## sspB (Cysteine protease), Staphylococcus aureus

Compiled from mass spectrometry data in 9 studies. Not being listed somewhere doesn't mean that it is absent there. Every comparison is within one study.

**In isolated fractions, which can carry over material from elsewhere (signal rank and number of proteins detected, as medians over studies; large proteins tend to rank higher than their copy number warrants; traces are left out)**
- cultured cells, culture medium; #16 of 550 (4 studies, 12 to 76)

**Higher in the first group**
- Staphylococcus aureus NCTC8325 cultures in Mueller-Hinton broth; stationary phase vs exponential phase: 7.4× (n=4)
- secreted proteins (TCA-precipitated culture supernatant) of Staphylococcus aureus USA300 LAC grown in TSB for 15 h; xdrA mutant vs wild type, stationary phase (15 h): 1.8× (n=3)
- Staphylococcus aureus USA300 JE2 strains grown in Mueller-Hinton broth; monensin-resistant mutant 1 vs susceptible parent strain: 1.6× (n=2)
- secreted proteins from Staphylococcus aureus USA300 LAC cultures grown in TSB; 6 h vs 3 h of growth: 2.3× (n=4)
- Staphylococcus aureus JE2 (MRSA) cultures grown on agar; growth in milk vs growth on bovine serum: quantified only in Milk (n=5)

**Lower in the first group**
- S. aureus Newman cultured in TSB; crizotinib (0.5x MIC, 1 h) vs untreated: 5.1× (n=3)
- S. aureus Newman cultured in TSB; crizotinib (0.5x MIC, 2 h) vs untreated: 5.5× (n=3)
- Staphylococcus aureus USA300 JE2 strains grown in Mueller-Hinton broth; monensin-resistant mutant 2 vs susceptible parent strain: 2.7× (n=2)
- Staphylococcus aureus USA300 JE2 strains grown in Mueller-Hinton broth; monensin-resistant mutant 4 vs susceptible parent strain: 2.5× (n=2)
- Staphylococcus aureus USA300 LAC wild-type cells grown in TSB; 500 µM 2,2-dipyridyl (6 h) vs untreated: 4.4× (n=3)
- culture supernatant (secretome) of methicillin-resistant Staphylococcus aureus MRSA-1369 grown in chemically defined medium; SS1045B (0.5 uM, 18 h) vs DMSO vehicle: 1.7× (n=3)
- Staphylococcus aureus JE2 (MRSA) cultures grown on agar; growth on bovine serum vs growth on BHI: quantified only in BHI (n=5)
- Staphylococcus aureus JE2 (MRSA) cultures grown on agar; growth in milk vs growth on BHI: 4.6× (n=5)